asf1ba, Histone chaperone asf1b-A in Danio rerio

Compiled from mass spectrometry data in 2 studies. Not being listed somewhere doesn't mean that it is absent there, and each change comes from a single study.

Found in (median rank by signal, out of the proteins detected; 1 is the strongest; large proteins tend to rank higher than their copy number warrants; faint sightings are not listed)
- embryo — #1600 of 3800 (1 study)
- PAC2 cells — #2500 of 6400 (1 study)

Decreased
- zebrafish PAC2 embryonic cell line cultured cells; day 14 (stationary phase) vs day 8 (exponential phase): 2.5-fold (n=4)
- zebrafish PAC2 embryonic cell line cultured cells; day 28 (late stationary phase) vs day 4 (early exponential phase): 6-fold (n=3)
- zebrafish PAC2 embryonic cell line cultured cells; day 18 (early stationary phase) vs day 7 (mid-exponential phase): 3.2-fold (n=3)